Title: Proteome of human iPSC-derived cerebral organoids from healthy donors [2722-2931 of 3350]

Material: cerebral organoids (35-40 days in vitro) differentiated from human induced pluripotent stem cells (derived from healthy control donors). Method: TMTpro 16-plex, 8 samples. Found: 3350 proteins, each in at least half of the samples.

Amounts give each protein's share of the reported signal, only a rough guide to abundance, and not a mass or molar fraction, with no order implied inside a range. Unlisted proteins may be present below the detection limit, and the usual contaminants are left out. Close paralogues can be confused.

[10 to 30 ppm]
{"gene": "AARS2", "description": "Alanine--tRNA ligase, mitochondrial"}
{"gene": "ANXA8L1/ANXA8", "description": "Annexin A8-like protein 1"}
{"gene": "CNOT10", "description": "CCR4-NOT transcription complex subunit 10"}
{"gene": "DAP3", "description": "Small ribosomal subunit protein mS29"}
{"gene": "DDRGK1", "description": "DDRGK domain-containing protein 1"}
{"gene": "DTD1", "description": "D-aminoacyl-tRNA deacylase 1"}
{"gene": "EDIL3", "description": "EGF-like repeat and discoidin I-like domain-containing protein 3"}
{"gene": "EFL1", "description": "Elongation factor-like GTPase 1"}
{"gene": "ERG28", "description": "Ergosterol biosynthetic protein 28 homolog"}
{"gene": "GAK", "description": "Cyclin-G-associated kinase"}
{"gene": "HOOK3", "description": "Protein Hook homolog 3"}
{"gene": "LEO1", "description": "RNA polymerase-associated protein LEO1"}
{"gene": "METAP2", "description": "Methionine aminopeptidase 2"}
{"gene": "MRPL4", "description": "Large ribosomal subunit protein uL4m"}
{"gene": "MTMR14", "description": "Phosphatidylinositol-3,5-bisphosphate 3-phosphatase MTMR14"}
{"gene": "NAALAD2", "description": "N-acetylated-alpha-linked acidic dipeptidase 2"}
{"gene": "NEDD4L", "description": "E3 ubiquitin-protein ligase NEDD4-like"}
{"gene": "NUDCD2", "description": "NudC domain-containing protein 2"}
{"gene": "NUDCD3", "description": "NudC domain-containing protein 3"}
{"gene": "OSBPL2", "description": "Oxysterol-binding protein-related protein 2"}
{"gene": "PLRG1", "description": "Pleiotropic regulator 1"}
{"gene": "PPM1B", "description": "Protein phosphatase 1B"}
{"gene": "RCOR3", "description": "REST corepressor 3"}
{"gene": "REXO2", "description": "Oligoribonuclease, mitochondrial"}
{"gene": "RHOB", "description": "Rho-related GTP-binding protein RhoB"}
{"gene": "RPRD1A", "description": "Regulation of nuclear pre-mRNA domain-containing protein 1A"}
{"gene": "SCD", "description": "Stearoyl-CoA desaturase"}
{"gene": "TRAPPC4", "description": "Trafficking protein particle complex subunit 4"}
{"gene": "VIPAS39", "description": "Spermatogenesis-defective protein 39 homolog"}
{"gene": "VPS36", "description": "Vacuolar protein-sorting-associated protein 36"}
{"gene": "VPS53", "description": "Vacuolar protein sorting-associated protein 53 homolog"}

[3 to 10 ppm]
{"gene": "AAAS", "description": "Aladin"}
{"gene": "ABCB6", "description": "ATP-binding cassette sub-family B member 6"}
{"gene": "ABR", "description": "Active breakpoint cluster region-related protein"}
{"gene": "ACAP2", "description": "Arf-GAP with coiled-coil, ANK repeat and PH domain-containing protein 2"}
{"gene": "ACYP1", "description": "Acylphosphatase-1"}
{"gene": "ADK", "description": "Adenosine kinase"}
{"gene": "AKAP9", "description": "A-kinase anchor protein 9"}
{"gene": "ALDH1B1", "description": "Aldehyde dehydrogenase X, mitochondrial"}
{"gene": "ANKFY1", "description": "Rabankyrin-5"}
{"gene": "ANKMY2", "description": "Ankyrin repeat and MYND domain-containing protein 2"}
{"gene": "AP1S2", "description": "AP-1 complex subunit sigma-2"}
{"gene": "APPL1", "description": "DCC-interacting protein 13-alpha"}
{"gene": "ARFGAP3", "description": "ADP-ribosylation factor GTPase-activating protein 3"}
{"gene": "ARFGEF1", "description": "Brefeldin A-inhibited guanine nucleotide-exchange protein 1"}
{"gene": "ARMCX2", "description": "Armadillo repeat-containing X-linked protein 2"}
{"gene": "ATAD1", "description": "Outer mitochondrial transmembrane helix translocase"}
{"gene": "ATF7IP", "description": "Activating transcription factor 7-interacting protein 1"}
{"gene": "ATL3", "description": "Atlastin-3"}
{"gene": "ATOX1", "description": "Copper transport protein ATOX1"}
{"gene": "BABAM1", "description": "BRISC and BRCA1-A complex member 1"}
{"gene": "BCL2L13", "description": "Bcl-2-like protein 13"}
{"gene": "BPNT2", "description": "Golgi-resident adenosine 3',5'-bisphosphate 3'-phosphatase"}
{"gene": "CA14", "description": "Carbonic anhydrase 14"}
{"gene": "CADPS", "description": "Calcium-dependent secretion activator 1"}
{"gene": "CAPN5", "description": "Calpain-5"}
{"gene": "CASP6", "description": "Caspase-6"}
{"gene": "CCNY/CCNYL1/CCNYL2", "description": "Cyclin-Y"}
{"gene": "CES1/CES1P1", "description": "Liver carboxylesterase 1"}
{"gene": "CHLSN", "description": "Protein cholesin"}
{"gene": "CKM", "description": "Creatine kinase M-type"}
{"gene": "CLUH", "description": "Clustered mitochondria protein homolog"}
{"gene": "COL14A1", "description": "Collagen alpha-1(XIV) chain"}
{"gene": "COMMD7", "description": "COMM domain-containing protein 7"}
{"gene": "CORO2A", "description": "Coronin-2A"}
{"gene": "CSTF2", "description": "Cleavage stimulation factor subunit 2"}
{"gene": "DCAF13", "description": "DDB1- and CUL4-associated factor 13"}
{"gene": "DCAKD", "description": "Dephospho-CoA kinase domain-containing protein"}
{"gene": "DGLUCY", "description": "D-glutamate cyclase, mitochondrial"}
{"gene": "DHX16", "description": "Pre-mRNA-splicing factor ATP-dependent RNA helicase DHX16"}
{"gene": "DHX38", "description": "Pre-mRNA-splicing factor ATP-dependent RNA helicase PRP16"}
{"gene": "DIP2B/DIP2A", "description": "Disco-interacting protein 2 homolog B"}
{"gene": "DIPK2A", "description": "Divergent protein kinase domain 2A"}
{"gene": "DNMT3A", "description": "DNA (cytosine-5)-methyltransferase 3A"}
{"gene": "DR1", "description": "Protein Dr1"}
{"gene": "EFHD2/EFHD1", "description": "EF-hand domain-containing protein D2"}
{"gene": "EP400", "description": "E1A-binding protein p400"}
{"gene": "ESYT2", "description": "Extended synaptotagmin-2"}
{"gene": "EXD2", "description": "Exonuclease 3'-5' domain-containing protein 2"}
{"gene": "FASTKD5", "description": "FAST kinase domain-containing protein 5, mitochondrial"}
{"gene": "FLAD1", "description": "FAD synthase"}
{"gene": "FLII", "description": "Protein flightless-1 homolog"}
{"gene": "FTO", "description": "Alpha-ketoglutarate-dependent dioxygenase FTO"}
{"gene": "GALNT7", "description": "N-acetylgalactosaminyltransferase 7"}
{"gene": "GCAT", "description": "2-amino-3-ketobutyrate coenzyme A ligase, mitochondrial"}
{"gene": "GFM1", "description": "Elongation factor G, mitochondrial"}
{"gene": "GLMN", "description": "Glomulin"}
{"gene": "GNL1", "description": "Guanine nucleotide-binding protein-like 1"}
{"gene": "GOLGB1", "description": "Golgin subfamily B member 1"}
{"gene": "GPCPD1", "description": "Glycerophosphocholine phosphodiesterase GPCPD1"}
{"gene": "GPSM1/GPSM2", "description": "G-protein-signaling modulator 1"}
{"gene": "HERC4", "description": "Probable E3 ubiquitin-protein ligase HERC4"}
{"gene": "HMCES", "description": "Abasic site processing protein HMCES"}
{"gene": "HRAS", "description": "GTPase HRas"}
{"gene": "IDH3A", "description": "Isocitrate dehydrogenase [NAD] subunit alpha, mitochondrial"}
{"gene": "IKBKB", "description": "Inhibitor of nuclear factor kappa-B kinase subunit beta"}
{"gene": "INTS7", "description": "Integrator complex subunit 7"}
{"gene": "ITCH/WWP1", "description": "E3 ubiquitin-protein ligase Itchy homolog"}
{"gene": "KGD4", "description": "Alpha-ketoglutarate dehydrogenase component 4"}
{"gene": "KIF5A", "description": "Kinesin heavy chain isoform 5A"}
{"gene": "LARS2", "description": "Leucine--tRNA ligase, mitochondrial"}
{"gene": "LDAH", "description": "Lipid droplet-associated hydrolase"}
{"gene": "MAP7D1", "description": "MAP7 domain-containing protein 1"}
{"gene": "MEAK7", "description": "MTOR-associated protein MEAK7"}
{"gene": "MFAP1", "description": "Microfibrillar-associated protein 1"}
{"gene": "MIA2", "description": "Melanoma inhibitory activity protein 2"}
{"gene": "MOCS3", "description": "Adenylyltransferase and sulfurtransferase MOCS3"}
{"gene": "MRPL22", "description": "Large ribosomal subunit protein uL22m"}
{"gene": "MRPL39", "description": "Large ribosomal subunit protein mL39"}
{"gene": "MRPS25", "description": "Small ribosomal subunit protein mS25"}
{"gene": "MRPS5", "description": "Small ribosomal subunit protein uS5m"}
{"gene": "MRPS9", "description": "Small ribosomal subunit protein uS9m"}
{"gene": "MTPAP", "description": "Poly(A) RNA polymerase, mitochondrial"}
{"gene": "MYO1E/MYO1F", "description": "Unconventional myosin-Ie"}
{"gene": "NCLN", "description": "BOS complex subunit NCLN"}
{"gene": "NCSTN", "description": "Nicastrin"}
{"gene": "NDUFA13", "description": "NADH dehydrogenase [ubiquinone] 1 alpha subcomplex subunit 13"}
{"gene": "NDUFS2", "description": "NADH dehydrogenase [ubiquinone] iron-sulfur protein 2, mitochondrial"}
{"gene": "NME7", "description": "Nucleoside diphosphate kinase homolog 7"}
{"gene": "NTMT1", "description": "N-terminal Xaa-Pro-Lys N-methyltransferase 1"}
{"gene": "NUBP2", "description": "Cytosolic Fe-S cluster assembly factor NUBP2"}
{"gene": "OSGEP", "description": "tRNA N6-adenosine threonylcarbamoyltransferase"}
{"gene": "OSTF1", "description": "Osteoclast-stimulating factor 1"}
{"gene": "PAAF1", "description": "Proteasomal ATPase-associated factor 1"}
{"gene": "PAF1", "description": "RNA polymerase II-associated factor 1 homolog"}
{"gene": "PCM1", "description": "Pericentriolar material 1 protein"}
{"gene": "PEG10", "description": "Retrotransposon-derived protein PEG10"}
{"gene": "PIK3C3", "description": "Phosphatidylinositol 3-kinase catalytic subunit type 3"}
{"gene": "PIP4K2A", "description": "Phosphatidylinositol 5-phosphate 4-kinase type-2 alpha"}
{"gene": "PKIA", "description": "cAMP-dependent protein kinase inhibitor alpha"}
{"gene": "PKN2/PKN1", "description": "Serine/threonine-protein kinase N2"}
{"gene": "PLCD1", "description": "1-phosphatidylinositol 4,5-bisphosphate phosphodiesterase delta-1"}
{"gene": "POGLUT1", "description": "Protein O-glucosyltransferase 1"}
{"gene": "POLR1B", "description": "DNA-directed RNA polymerase I subunit RPA2"}
{"gene": "POP1", "description": "Ribonucleases P/MRP protein subunit POP1"}
{"gene": "POU2F1", "description": "POU domain, class 2, transcription factor 1"}
{"gene": "PPHLN1", "description": "Periphilin-1"}
{"gene": "PPM1L", "description": "Protein phosphatase 1L"}
{"gene": "PPWD1", "description": "Peptidylprolyl isomerase domain and WD repeat-containing protein 1"}
{"gene": "PREX1", "description": "Phosphatidylinositol 3,4,5-trisphosphate-dependent Rac exchanger 1 protein"}
{"gene": "PRMT3", "description": "Protein arginine N-methyltransferase 3"}
{"gene": "PRRC2C", "description": "Protein PRRC2C"}
{"gene": "RAB11FIP2", "description": "Rab11 family-interacting protein 2"}
{"gene": "RAC3", "description": "Ras-related C3 botulinum toxin substrate 3"}
{"gene": "RAD23A", "description": "UV excision repair protein RAD23 homolog A"}
{"gene": "RBM34", "description": "RNA-binding protein 34"}
{"gene": "RBMXL1", "description": "RNA binding motif protein, X-linked-like-1"}
{"gene": "RBPJ", "description": "Recombining binding protein suppressor of hairless"}
{"gene": "RCOR1", "description": "REST corepressor 1"}
{"gene": "RCOR2", "description": "REST corepressor 2"}
{"gene": "RELCH", "description": "RAB11-binding protein RELCH"}
{"gene": "RILPL1", "description": "RILP-like protein 1"}
{"gene": "RNASEH2A", "description": "Ribonuclease H2 subunit A"}
{"gene": "RPS15", "description": "Small ribosomal subunit protein uS19"}
{"gene": "RPS6KA1/RPS6KA6", "description": "Ribosomal protein S6 kinase alpha-1"}
{"gene": "RRAGC/RRAGD", "description": "Ras-related GTP-binding protein C"}
{"gene": "SARS2", "description": "Serine--tRNA ligase, mitochondrial"}
{"gene": "SCG3", "description": "Secretogranin-3"}
{"gene": "SCLY", "description": "Selenocysteine lyase"}
{"gene": "SCPEP1", "description": "Retinoid-inducible serine carboxypeptidase"}
{"gene": "SERF2", "description": "Small EDRK-rich factor 2"}
{"gene": "SESTD1", "description": "SEC14 domain and spectrin repeat-containing protein 1"}
{"gene": "SH3BP4", "description": "SH3 domain-binding protein 4"}
{"gene": "SHPK", "description": "Sedoheptulokinase"}
{"gene": "SLC35A4", "description": "SLC35A4 upstream open reading frame protein"}
{"gene": "SLC35B2", "description": "Adenosine 3'-phospho 5'-phosphosulfate transporter 1"}
{"gene": "SPNS1", "description": "Protein spinster homolog 1"}
{"gene": "SRPRB", "description": "Signal recognition particle receptor subunit beta"}
{"gene": "STAU2", "description": "Double-stranded RNA-binding protein Staufen homolog 2"}
{"gene": "STK39", "description": "STE20/SPS1-related proline-alanine-rich protein kinase"}
{"gene": "STON1", "description": "Stonin-1"}
{"gene": "STX8", "description": "Syntaxin-8"}
{"gene": "TAOK1", "description": "Serine/threonine-protein kinase TAO1"}
{"gene": "TCEAL4", "description": "Transcription elongation factor A protein-like 4"}
{"gene": "TELO2", "description": "Telomere length regulation protein TEL2 homolog"}
{"gene": "TIMM8A", "description": "Mitochondrial import inner membrane translocase subunit Tim8 A"}
{"gene": "TLK1/TLK2", "description": "Serine/threonine-protein kinase tousled-like 1"}
{"gene": "TMED5", "description": "Transmembrane emp24 domain-containing protein 5"}
{"gene": "TMEM245", "description": "Transmembrane protein 245"}
{"gene": "TOE1", "description": "Target of EGR1 protein 1"}
{"gene": "TOMM5", "description": "Mitochondrial import receptor subunit TOM5 homolog"}
{"gene": "TRIR", "description": "Telomerase RNA component interacting RNase"}
{"gene": "TSEN34", "description": "tRNA-splicing endonuclease subunit Sen34"}
{"gene": "TTC4", "description": "Tetratricopeptide repeat protein 4"}
{"gene": "UBA5", "description": "Ubiquitin-like modifier-activating enzyme 5"}
{"gene": "UBP1", "description": "Upstream-binding protein 1"}
{"gene": "UBR7", "description": "Putative E3 ubiquitin-protein ligase UBR7"}
{"gene": "UHRF1/UHRF2", "description": "E3 ubiquitin-protein ligase UHRF1"}
{"gene": "UPF2", "description": "Regulator of nonsense transcripts 2"}
{"gene": "UXS1", "description": "UDP-glucuronic acid decarboxylase 1"}
{"gene": "VAMP7", "description": "Vesicle-associated membrane protein 7"}
{"gene": "VAV2", "description": "Guanine nucleotide exchange factor VAV2"}
{"gene": "VPS50", "description": "Syndetin"}
{"gene": "VSNL1", "description": "Visinin-like protein 1"}
{"gene": "VWA8", "description": "von Willebrand factor A domain-containing protein 8"}
{"gene": "WASF2", "description": "Actin-binding protein WASF2"}
{"gene": "WASF3", "description": "Actin-binding protein WASF3"}
{"gene": "WASHC2C", "description": "WASH complex subunit 2C"}
{"gene": "WDR43", "description": "WD repeat-containing protein 43"}
{"gene": "WDR82", "description": "WD repeat-containing protein 82"}
{"gene": "XPNPEP3", "description": "Xaa-Pro aminopeptidase 3"}
{"gene": "YIPF3", "description": "Protein YIPF3"}
{"gene": "YTHDF2", "description": "YTH domain-containing family protein 2"}
{"gene": "ZC3HC1", "description": "Zinc finger C3HC-type protein 1"}
{"gene": "ZFTRAF1", "description": "Zinc finger TRAF-type-containing protein 1"}
{"gene": "ZFYVE16", "description": "Zinc finger FYVE domain-containing protein 16"}
{"gene": "ZKSCAN1", "description": "Zinc finger protein with KRAB and SCAN domains 1"}
{"gene": "ZNF512B", "description": "Zinc finger protein 512B"}
{"gene": "ZW10", "description": "Centromere/kinetochore protein zw10 homolog"}
{"gene": "ZZEF1", "description": "Zinc finger ZZ-type and EF-hand domain-containing protein 1"}